# Surface-exposed proteins of resting Aspergillus lentulus conidia

Aspergillus lentulus is a cryptic pathogen that is closely related to, and easily mistaken for, Aspergillus fumigatus. Its resting conidia were grown on potato dextrose agar at 37 °C and briefly digested with trypsin while intact, to release peptides from surface-exposed proteins. The peptides were then identified by mass spectrometry.

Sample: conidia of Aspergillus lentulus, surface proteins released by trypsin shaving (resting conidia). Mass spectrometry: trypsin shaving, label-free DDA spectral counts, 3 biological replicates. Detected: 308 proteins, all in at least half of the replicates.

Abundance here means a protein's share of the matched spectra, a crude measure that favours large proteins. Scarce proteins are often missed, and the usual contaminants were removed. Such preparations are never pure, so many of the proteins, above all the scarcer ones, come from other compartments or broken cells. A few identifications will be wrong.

Uncharacterized protein (CNMCM8927_000433) | 49000 ppm
Class I hydrophobin 1 (rodA) | 48000 ppm
ATP synthase subunit beta (ALT_6873) | 29000 ppm
Uncharacterized protein (ALT_2405) | 26000 ppm
chitinase (CNMCM8927_000900) | 24000 ppm
Uncharacterized protein (CNMCM8927_005679) | 20000 ppm
Hydrophobic surface binding protein A-domain-containing protein (ALT_0314) | 16000 ppm
Conidiation-specific protein 10 (IFM60648_05423) | 15000 ppm
chitinase (AFUA_3G07160) | 15000 ppm
Uncharacterized protein C16A3.08c (ALT_1696) | 14000 ppm
glucan 1,3-beta-glucosidase (ALT_8732) | 13000 ppm
Elongation factor 1-alpha (IFM46972_08365) | 11000 ppm
SMP-30/Gluconolactonase/LRE-like region domain-containing protein (CNMCM8927_007457) | 10000 ppm
Dipeptidyl-peptidase V (IFM60648_01800) | 10000 ppm
Actin, gamma (ABL_03994) | 9300 ppm
ATP synthase subunit alpha (Aud_009183) | 9000 ppm
40S ribosomal protein S3 (Aud_010453) | 8900 ppm
Calcofluor white hypersensitive protein (ALT_1797) | 8400 ppm
NADH dehydrogenase [ubiquinone] iron-sulfur protein 4, mitochondrial (ALT_4337) | 7800 ppm
alpha-1,2-Mannosidase (ALT_7825) | 7700 ppm
Cell surface glycoprotein 1 (IFM60648_09231) | 7600 ppm
Uncharacterized RNA-binding protein C25G10.01 (ALT_3110) | 7300 ppm
Endoplasmic reticulum chaperone BiP (ALT_4418) | 6900 ppm
Heat shock 70 kDa protein (Aud_010276) | 6900 ppm
Uncharacterized protein (ALT_7913) | 6900 ppm
Uncharacterized protein (CNMCM8927_007681) | 6700 ppm
1,3-beta-glucanosyltransferase (IFM53868_04014) | 6700 ppm
Glucan endo-1,3-beta-glucosidase BGN13.1 (ALT_2014) | 6600 ppm
Elongation factor Tu (Aud_008344) | 6400 ppm
glucan 1,3-beta-glucosidase (AFUA_1G11460) | 5900 ppm
60S ribosomal protein L12 (ALT_8751) | 5900 ppm
Ubiquitin 3 binding protein But2 C-terminal domain-containing protein (ALT_2739) | 5800 ppm
Yeast cell wall synthesis Kre9/Knh1-like N-terminal domain-containing protein (ALT_9241) | 5800 ppm
Translation initiation factor 5A C-terminal domain-containing protein (CNMCM8927_001958) | 5800 ppm
Lysine--tRNA ligase (ALT_0698) | 5700 ppm
Cytochrome c (IFM53868_03343) | 5500 ppm
Laccase abr2 (abr2) | 5200 ppm
Aspartate--tRNA ligase, cytoplasmic (Aud_000384) | 5200 ppm
Glucose-repressible gene protein (ALT_7230) | 5000 ppm
Drebrin-like protein (ALT_9378) | 4800 ppm
Elongation factor 2 (ALT_3741) | 4700 ppm
Dipeptidyl-peptidase 5 (AFUA_2G09030) | 4500 ppm
Uncharacterized protein (ALT_6868) | 4500 ppm
Uncharacterized protein PYUK71.03c (ALT_2873) | 4400 ppm
Uncharacterized protein (ALT_0287) | 4400 ppm
Uncharacterized protein (ALT_1119) | 4200 ppm
glucan 1,3-beta-glucosidase (IFM60648_02020) | 4200 ppm
DNA-directed RNA polymerase II subunit RPB1 (ALT_0386) | 4200 ppm
Eukaryotic translation initiation factor 5A (ALT_8693) | 4100 ppm
1,3-beta-glucanosyltransferase (ALT_4731) | 4100 ppm
Heat shock protein 90 (ALT_6324) | 4100 ppm
Mannan endo-1,6-alpha-mannosidase DFG5 (CNMCM8927_005590) | 3900 ppm
Ran-specific GTPase-activating protein 1 (A0AAN4PND2) | 3700 ppm
Heat shock protein sti1 homolog (ALT_2875) | 3700 ppm
Rho-gdp dissociation inhibitor (IFM60648_01528) | 3600 ppm
Nucleoside diphosphate kinase (ndk1) | 3600 ppm
fumarate reductase (NADH) (A0A8E0R1I8) | 3600 ppm
Rhamnogalacturonase A/B/Epimerase-like pectate lyase domain-containing protein (CNMCM8927_007857) | 3500 ppm
Uncharacterized protein (CAN33_007450) | 3400 ppm
N-acetylglucosaminylphosphatidylinositol deacetylase (CNMCM8927_001027) | 3400 ppm
ATP synthase subunit alpha (ABL_06100) | 3400 ppm
Cofilin (AFUA_5G10570) | 3400 ppm
Uncharacterized protein (ALT_0428) | 3400 ppm
tripeptidyl-peptidase II (ALT_4958) | 3300 ppm
Uncharacterized protein (ALT_4955) | 3300 ppm
Hsp90 chaperone protein kinase-targeting subunit (CNMCM8927_002196) | 3200 ppm
Griffithsin (ALT_9047) | 3200 ppm
Uncharacterized protein (CNMCM8927_000187) | 3100 ppm
60S ribosomal protein L26-1 (Aud_004293) | 3100 ppm
Proteasome subunit alpha type (ABL_00903) | 3100 ppm
Glyceraldehyde-3-phosphate dehydrogenase (CNMCM8927_001223) | 3100 ppm
Probable glucan endo-1,3-beta-glucosidase eglC (CNMCM8927_007716) | 3000 ppm
Phospho-2-dehydro-3-deoxyheptonate aldolase (IFM60648_04339) | 3000 ppm
GTP-binding nuclear protein (IFM60648_08324) | 3000 ppm
Protein disulfide-isomerase (IFM46972_09828) | 3000 ppm
Glycosyl hydrolase, putative (AFUA_2G00680) | 3000 ppm
Cytosolic Cu/Zn superoxide dismutase, putative (CNMCM8927_001907) | 2900 ppm
White colony protein WHS11 (ALT_7554) | 2900 ppm
Uncharacterized protein (IFM46972_09570) | 2900 ppm
60S ribosomal protein L2 (ALT_6424) | 2900 ppm
Cell wall protein (ALT_1944) | 2900 ppm
PXMP2/4 family protein 3 (ALT_3394) | 2900 ppm
Iron sulfur cluster assembly protein 1, mitochondrial (ALT_5162) | 2800 ppm
Probable beta-glucosidase L (CNMCM8927_005004) | 2800 ppm
60S ribosomal protein L14-A (Aud_005022) | 2800 ppm
Phosphatidylinositol-binding protein scs2 (Aud_007668) | 2800 ppm
Fimbrin (ALT_4260) | 2800 ppm
Mitochondrial phosphate carrier protein (Aud_008052) | 2800 ppm
Mitochondrial outer membrane protein porin (IFM46972_05261) | 2800 ppm
FAD-binding PCMH-type domain-containing protein (IFM60648_03615) | 2800 ppm
Hydrophobin (ALT_5438) | 2700 ppm
beta-glucosidase (ALT_0600) | 2700 ppm
3-phytase (IFM46972_02283) | 2600 ppm
peptidylprolyl isomerase (ALT_4483) | 2600 ppm
14-3-3 domain-containing protein (CNMCM8927_006414) | 2600 ppm
40S ribosomal protein S21 (Aud_000476) | 2600 ppm
mitochondrial processing peptidase (Aud_008145) | 2600 ppm
Septin (ALT_6225) | 2600 ppm
Enolase (enoA) | 2600 ppm
Laccase-1 (CNMCM8927_005442) | 2500 ppm
Coronin (ALT_3671) | 2500 ppm
Peroxisomal hydratase-dehydrogenase-epimerase (ALT_5002) | 2500 ppm
Uncharacterized protein (IFM60648_03869) | 2500 ppm
protein disulfide-isomerase (ALT_7027) | 2500 ppm
40S ribosomal protein S19 (Aud_010482) | 2400 ppm
quinol--cytochrome-c reductase (ALT_8898) | 2400 ppm
Vacuolar protein sorting-associated protein 21 (Aud_003367) | 2400 ppm
Glutathione S-transferase-like protein tpcF (tpcF) | 2400 ppm
Uncharacterized protein (ALT_2511) | 2400 ppm
Allergen Asp f 4 (AFUA_2G03830) | 2400 ppm
Protein arg-6, mitochondrial (ALT_1084) | 2400 ppm
Secreted glycosidase ARB_07629 (CNMCM8927_008223) | 2400 ppm
Citrate synthase (Aud_006396) | 2400 ppm
Peptidyl-prolyl cis-trans isomerase (ALT_4497) | 2400 ppm
SNARE domain protein (ALT_5194) | 2300 ppm
Probable RNA-binding protein sce3 (ALT_3464) | 2300 ppm
6-phosphogluconolactonase (ALT_4358) | 2300 ppm
Dienelactone hydrolase (ALT_4310) | 2300 ppm
Pyruvate dehydrogenase E1 component subunit alpha, mitochondrial (IFM46972_07007) | 2300 ppm
Non-histone chromosomal protein 6 (ALT_1633) | 2200 ppm
protein-serine/threonine phosphatase (IFM60648_03795) | 2200 ppm
Elongation factor 3 (IFM60648_03066) | 2200 ppm
Ribosomal protein S15 (Aud_000984) | 2200 ppm, detected in 2 of 3
Probable NAD(P)H-dependent D-xylose reductase xyl1 (ALT_8268) | 2100 ppm
Eukaryotic translation initiation factor 3 subunit A (TIF32) | 2100 ppm
Phosphoglucomutase (CNMCM8927_001128) | 2100 ppm
non-chaperonin molecular chaperone ATPase (ALT_9371) | 2100 ppm
Glucan endo-1,3-beta-D-glucosidase 1 (ALT_8678) | 2000 ppm
60S ribosomal protein L4-B (ALT_6222) | 2000 ppm
Uncharacterized protein (ALT_3913) | 2000 ppm
RNP domain protein (AFUA_6G12300) | 2000 ppm
Iron-sulfur cluster biogenesis chaperone, mitochondrial (CNMCM8927_003338) | 2000 ppm
Probable electron transfer flavoprotein subunit alpha (CNMCM8927_004929) | 1900 ppm
Uncharacterized protein (IFM60648_00421) | 1900 ppm
Eukaryotic translation initiation factor 5B (ALT_8698) | 1900 ppm
Tetratricopeptide SHNi-TPR domain-containing protein (ALT_4276) | 1900 ppm
Calnexin homolog (CNMCM8927_006480) | 1900 ppm
Thioredoxin (ALT_6943) | 1900 ppm
Superoxide dismutase (Aud_005974) | 1900 ppm
PH domain-containing protein (ALT_5690) | 1900 ppm
Actin cytoskeleton-regulatory complex protein PAN1 (ALT_2960) | 1900 ppm
Dihydrolipoyl dehydrogenase (AFUA_2G02100) | 1900 ppm
Transcription factor A, mitochondrial (ALT_8241) | 1900 ppm
Actin cytoskeleton-regulatory complex protein END3 (IFM60648_04383) | 1900 ppm
T-complex protein 1 subunit zeta (Aud_003253) | 1900 ppm
Obg-like ATPase 1 (Aud_008571) | 1900 ppm
Xylosidase/arabinosidase, putative (AFUA_2G04480) | 1900 ppm
cAMP-dependent protein kinase regulatory subunit (pkaR) | 1900 ppm
Probable alpha/beta-glucosidase agdC (CNMCM8927_002311) | 1900 ppm, detected in 2 of 3
Uncharacterized protein (ALT_7410) | 1800 ppm
Vacuolar protein sorting-associated protein IST1 (ALT_7876) | 1800 ppm
28 kDa ribonucleoprotein, chloroplastic (ALT_6542) | 1800 ppm
4-amino-5-hydroxymethyl-2-methylpyrimidine phosphate synthase (AFUA_5G02470) | 1800 ppm, detected in 2 of 3
Sec14 cytosolic factor (ALT_1790) | 1800 ppm
Long-chain-fatty-acid--CoA ligase 1 (ALT_4054) | 1800 ppm, detected in 2 of 3
Small glutamine-rich tetratricopeptide repeat-containing protein 2 (ALT_8260) | 1800 ppm
Acylphosphatase (IFM60648_05711) | 1700 ppm
Uncharacterized protein (ALT_5700) | 1700 ppm
NADH-ubiquinone oxidoreductase 21.3 kDa subunit (ALT_0256) | 1700 ppm
Serine--tRNA ligase, cytoplasmic (CNMCM8927_002094) | 1700 ppm
40S ribosomal protein S27 (IFM46972_02011) | 1700 ppm
Protein LSM14 homolog B (ALT_8032) | 1700 ppm
Uncharacterized protein (CNMCM8927_002374) | 1700 ppm
Amine oxidase domain-containing protein (CNMCM8927_004157) | 1700 ppm
Pre-mRNA-splicing factor srp1 (IFM46972_08803) | 1700 ppm
Probable mannosyl-oligosaccharide alpha-1,2-mannosidase 1B (mns1B) | 1700 ppm
glutamine--tRNA ligase (CNMCM8927_001100) | 1600 ppm
Septin (IFM60648_08960) | 1600 ppm
Tubulin beta chain (IFM46972_07774) | 1600 ppm
Uncharacterized protein (Aud_007371) | 1600 ppm
60S ribosomal protein L9-B (ALT_8321) | 1600 ppm
Maintenance of telomere capping protein 1 (CNMCM8927_007594) | 1600 ppm
Ubiquitin-like modifier SUMO, putative (ALT_8168) | 1500 ppm
acetyl-CoA C-acetyltransferase (Aud_009056) | 1500 ppm
Protein ROT1 (Aud_010075) | 1500 ppm
DUF1774-domain-containing protein (Aud_002134) | 1500 ppm
Protein sda1 (ALT_7781) | 1500 ppm
mRNA stability protein (Aud_008658) | 1500 ppm
MICOS complex subunit MIC60 (ABL_02193) | 1500 ppm
Coiled-coil domain-containing protein 124 homolog (IFM60648_09428) | 1500 ppm
PH domain-containing protein (CNMCM8927_000653) | 1500 ppm
Exo-beta-1,3-glucanase Exg0 (AFUA_1G14450) | 1500 ppm
Silencing boundary-establishment protein FUB1-like protein (ALT_0391) | 1500 ppm
Conidial surface nicotinamide adenine dinucleotide glycohydrolase nadA (nadA) | 1500 ppm
Riboflavin transporter MCH5 (ALT_1517) | 1500 ppm
Histone H1 (IFM53868_09124) | 1500 ppm
Bactericidal permeability-increasing protein (CNMCM8927_003196) | 1500 ppm
Uncharacterized protein (IFM60648_09031) | 1500 ppm
Uncharacterized protein (ALT_9351) | 1500 ppm
Uncharacterized protein (ALT_2292) | 1500 ppm
Bifunctional nitrilase/nitrile hydratase NIT4A (IFM46972_00895) | 1500 ppm
CsbD-like domain-containing protein (CNMCM8927_006962) | 1500 ppm
Endo-chitosanase (ALT_9571) | 1500 ppm
Curved DNA-binding protein (Aud_001641) | 1500 ppm
Tryptophan dimethylallyltransferase (ALT_7393) | 1400 ppm
Myosin tail region-interacting protein MTI1 (ALT_4021) | 1400 ppm
Cell division control protein 48 (ALT_3391) | 1400 ppm
Nascent polypeptide-associated complex subunit beta (egd1) | 1400 ppm
Chromatin structure-remodeling complex subunit rsc7 (ALT_8192) | 1400 ppm
Uncharacterized protein (CNMCM8927_008205) | 1400 ppm
Uncharacterized protein (ALT_6244) | 1400 ppm
Glycosyl hydrolase (ALT_1835) | 1400 ppm
Dystroglycan-type cadherin-like domain-containing protein (ALT_8305) | 1400 ppm
Pyruvate kinase (ALT_0718) | 1400 ppm
Sorting nexin MVP1 (ALT_3374) | 1300 ppm
Deoxyuridine 5'-triphosphate nucleotidohydrolase (IFM46972_11069) | 1300 ppm
Cell division control protein 3 (A0AAN4PFW4) | 1300 ppm
F-actin-capping protein subunit alpha (ALT_0464) | 1300 ppm
Syntaxin-like protein psy1 (ALT_2839) | 1300 ppm
2-oxoglutarate dehydrogenase, mitochondrial (Aud_007187) | 1300 ppm
Cell wall glucanase (Scw4), putative (AFUA_6G12380) | 1300 ppm
proline--tRNA ligase (AFUA_2G16010) | 1200 ppm
Vacuolar protein sorting-associated protein 17 (CNMCM8927_004228) | 1200 ppm
asparagine--tRNA ligase (CNMCM8927_004364) | 1200 ppm, detected in 2 of 3
26S proteasome non-ATPase regulatory subunit 4 homolog (ALT_3587) | 1200 ppm, detected in 2 of 3
Elongation factor 2 (AFUA_2G13530) | 1200 ppm, detected in 2 of 3
UV excision repair protein RAD23 (IFM46972_00042) | 1200 ppm, detected in 2 of 3
superoxide dismutase (ALT_5612) | 1100 ppm
Peptidase M20 dimerisation domain-containing protein (CNMCM8927_007416) | 1100 ppm
Malate dehydrogenase (CNMCM8927_004956) | 1100 ppm
ATP synthase subunit gamma (IFM60648_04436) | 1100 ppm
Cytochrome c oxidase subunit 12, mitochondrial (IFM46972_04762) | 1100 ppm
ATPase inhibitor, mitochondrial (ALT_4532) | 1100 ppm
Uncharacterized protein (CNMCM8927_005970) | 1100 ppm
Uncharacterized glycosidase Rv0584 (IFM46972_00933) | 1100 ppm
Cytochrome b-c1 complex subunit 2, mitochondrial (Aud_006398) | 1100 ppm, detected in 2 of 3
tripeptidyl-peptidase II (ALT_1866) | 1100 ppm, detected in 2 of 3
Alpha-glucosidase (IFM46972_05212) | 1100 ppm
S-adenosylmethionine synthase (Aud_008493) | 1100 ppm
dihydrolipoyllysine-residue succinyltransferase (IFM60648_09278) | 1100 ppm
40S ribosomal protein S18 (ALT_0142) | 1100 ppm
Triosephosphate isomerase (ALT_7154) | 1100 ppm
Uncharacterized protein (IFM60648_03721) | 1100 ppm
60S ribosomal protein L6-B (ALT_8142) | 1100 ppm, detected in 2 of 3
6-phosphogluconate dehydrogenase, decarboxylating (CNMCM8927_001466) | 1100 ppm, detected in 2 of 3
Protein phosphatase 2C homolog C10F6.17c (ALT_8436) | 1000 ppm
26S proteasome regulatory subunit RPN2 (ALT_5326) | 980 ppm, detected in 2 of 3
MICOS complex subunit MIC10 (Aud_008247) | 970 ppm
Thymus-specific serine protease (ALT_4991) | 960 ppm
NADH-ubiquinone oxidoreductase 21.3 kDa subunit (ALT_5097) | 960 ppm
40S ribosomal protein S9 (IFM46972_02044) | 950 ppm, detected in 2 of 3
Acetyl-CoA carboxylase (ALT_4156) | 920 ppm
Mannitol-1-phosphate 5-dehydrogenase (ALT_3994) | 920 ppm
Global transcription regulator sge1 (ALT_0903) | 920 ppm
SAP domain-containing protein (ALT_3716) | 920 ppm
14-3-3 protein (Aud_000447) | 910 ppm
60S ribosomal protein L16 (ALT_8515) | 910 ppm
Transcriptional repressor Tup1 N-terminal domain-containing protein (IFM46972_11030) | 910 ppm
HOOK N-terminal domain-containing protein (ALT_8381) | 910 ppm
Glutaminase GtaA (ALT_2056) | 900 ppm, detected in 2 of 3
Histone H4 (hhfA) | 880 ppm, detected in 2 of 3
EF-hand domain-containing protein (CNMCM8927_005285) | 860 ppm, detected in 2 of 3
KH domain RNA binding protein (Aud_000605) | 860 ppm, detected in 2 of 3
Reticulon-like protein (CNMCM8927_001641) | 840 ppm, detected in 2 of 3
Aspergillopepsin-2 (CNMCM8927_003904) | 840 ppm, detected in 2 of 3
Protein phosphatase PP2A regulatory subunit A (ALT_8553) | 800 ppm, detected in 2 of 3
Glycerol-3-phosphate dehydrogenase (ALT_8351) | 800 ppm, detected in 2 of 3
Elongation factor 1-gamma 1 (ALT_0895) | 800 ppm, detected in 2 of 3
Putative 60S ribosomal protein L21 (IFM46972_02043) | 800 ppm, detected in 2 of 3
Mutanase Pc12g07500 (IFM60648_08574) | 780 ppm, detected in 2 of 3
Myosin-2 (CNMCM8927_002098) | 750 ppm, detected in 2 of 3
60S ribosomal protein L9-B (Aud_008645) | 750 ppm, detected in 2 of 3
Endo-arabinase (IFM60648_02268) | 750 ppm
Thymus-specific serine protease (CNMCM8927_003431) | 750 ppm
Isoleucine--tRNA ligase, cytoplasmic (Aud_008195) | 750 ppm
Probable cytochrome b5 (Aud_000582) | 750 ppm
60S ribosomal protein L13 (ALT_5056) | 750 ppm
Endo-chitosanase (ALT_7454) | 740 ppm
Eukaryotic translation initiation factor 5B (AnigIFM63604_007921) | 740 ppm
C2H2-type zinc finger family protein (ABL_04485) | 740 ppm
CRAL-TRIO domain-containing protein (CNMCM8927_003076) | 740 ppm
RNA-binding protein rnc1 (ALT_4574) | 740 ppm
Tubulin alpha chain (ALT_3596) | 730 ppm, detected in 2 of 3
Serine/threonine-protein phosphatase (Aud_010518) | 730 ppm, detected in 2 of 3
60S ribosomal protein L8 (ALT_0197) | 730 ppm, detected in 2 of 3
GmrSD restriction endonucleases C-terminal domain-containing protein (ALT_6069) | 700 ppm, detected in 2 of 3
CUE domain protein (IFM60648_03799) | 700 ppm, detected in 2 of 3
60S ribosomal protein L10 (ALT_4111) | 700 ppm, detected in 2 of 3
Glutamate carboxypeptidase, putative (AFUA_1G03740) | 700 ppm, detected in 2 of 3
10 kDa heat shock protein (Aud_004340) | 700 ppm, detected in 2 of 3
Aconitate hydratase, mitochondrial (acoA) | 690 ppm, detected in 2 of 3
Peptide hydrolase (ALT_5031) | 690 ppm, detected in 2 of 3
DUF1996 domain-containing protein (AFUA_5G02950) | 620 ppm, detected in 2 of 3
Uncharacterized protein (Aud_010814) | 620 ppm, detected in 2 of 3
Uncharacterized protein C23C4.09c (ALT_2115) | 610 ppm, detected in 2 of 3
Mitochondrial outer membrane protein OM14 C-terminal domain-containing protein (IFM60648_07977) | 610 ppm, detected in 2 of 3
Large ribosomal subunit protein uL22 (ALT_7837) | 580 ppm, detected in 2 of 3
WW domain-containing protein (ALT_0804) | 580 ppm, detected in 2 of 3
beta-glucosidase (CNMCM8927_006741) | 580 ppm, detected in 2 of 3
Secreted glycosidase ARB_07629 (IFM60648_03650) | 570 ppm
Transaldolase (CNMCM8927_009055) | 570 ppm
Translationally-controlled tumor protein homolog (ALT_7612) | 570 ppm
Succinate--CoA ligase (Aud_006305) | 570 ppm
3-isopropylmalate dehydrogenase (IFM53868_04902) | 570 ppm
RNA polymerase II degradation factor 1 (ALT_1622) | 570 ppm
U4/U6 snRNA-associated-splicing factor PRP24 (ALT_4668) | 560 ppm, detected in 2 of 3
Glutathione peroxidase (ALT_1573) | 560 ppm, detected in 2 of 3
RNA-binding protein VTS1 (Aud_010514) | 560 ppm, detected in 2 of 3
Multifunctional tryptophan biosynthesis protein (ALT_7960) | 560 ppm, detected in 2 of 3
Chitin synthase regulatory factor 3 (ALT_2186) | 560 ppm, detected in 2 of 3
Heat shock protein hsp9 (ALT_0242) | 520 ppm, detected in 2 of 3
AMP-activated protein kinase glycogen-binding domain-containing protein (IFM60648_04955) | 520 ppm, detected in 2 of 3
Malate synthase (Aud_005055) | 510 ppm, detected in 2 of 3
EDC4-like protein pdc1 beta-propeller domain-containing protein (IFM60648_07521) | 510 ppm, detected in 2 of 3
Aquaporin-1 (ALT_4944) | 510 ppm, detected in 2 of 3
Ribosomal protein L19 (ABL_09859) | 510 ppm, detected in 2 of 3
rRNA 2'-O-methyltransferase fibrillarin (Aud_008143) | 510 ppm, detected in 2 of 3
Uncharacterized protein (CNMCM8927_009547) | 510 ppm, detected in 2 of 3

An uncharacterized protein and the hydrophobin RodA lead the list. Wall-related proteins follow, including chitinases, glucan 1,3-beta-glucosidases, 1,3-beta-glucanosyltransferases, a conidiation-specific Con-10 protein and a hydrophobic surface binding protein. Intracellular proteins such as ATP synthase, elongation factors and chaperones also appear, likely from damaged spores.